Htr3a 5-hydroxytryptamine receptor 3A, Mus musculus

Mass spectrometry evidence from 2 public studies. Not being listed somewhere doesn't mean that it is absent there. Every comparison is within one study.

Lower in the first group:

* spared nerve injury vs sham, 7 days after surgery [L3-5 dorsal root ganglia of 12-week-old male mice]: 1.6x (n=6)
* spared nerve injury vs sham, 10 days after surgery [L3-5 dorsal root ganglia of 4-week-old male mice]: 1.6x (n=6)
* spared nerve injury vs sham, 10 days after surgery [L3-5 dorsal root ganglia of 12-week-old male mice]: 1.6x (n=6)
* spared nerve injury vs sham, 14 days after surgery [L3-5 dorsal root ganglia of 12-week-old male mice]: 1.6x (n=5)

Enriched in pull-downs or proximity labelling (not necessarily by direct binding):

* TMEM192-3xHA anti-HA LysoIP vs untagged background, cells without human APOE [anti-HA lysosome immunoprecipitates from mouse Neuro-2a neuroblastoma cells]: 100x (n=3)
* TMEM192-3xHA anti-HA LysoIP vs untagged background, cells expressing human APOE3 [anti-HA lysosome immunoprecipitates from mouse Neuro-2a neuroblastoma cells]: 1700x (n=3)